== ZMO1983 SMP-30/Gluconolaconase/LRE domain protein in Zymomonas mobilis ==

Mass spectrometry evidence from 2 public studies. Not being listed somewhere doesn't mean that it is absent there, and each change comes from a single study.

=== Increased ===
cellobiose-adapted growth vs glucose growth [cell pellets of Zymomonas mobilis ZM4 expressing Caulobacter crescentus glycosyl hydrolase GH3]: 3.7x (n=3)
cellobiose-adapted growth vs glucose growth [extracellular fraction (culture supernatant) of Zymomonas mobilis ZM4 expressing Caulobacter crescentus glycosyl hydrolase GH3]: 2.4x (n=3)
aerobic vs anaerobic growth, rich medium, growth phase [Zymomonas mobilis ZM4 cells grown in rich medium with glucose]: quantified only in RMG aerobic growth (n=3)
aerobic vs anaerobic growth, rich medium, stationary phase [Zymomonas mobilis ZM4 cells grown in rich medium with glucose]: quantified only in RMG aerobic stationary (n=3)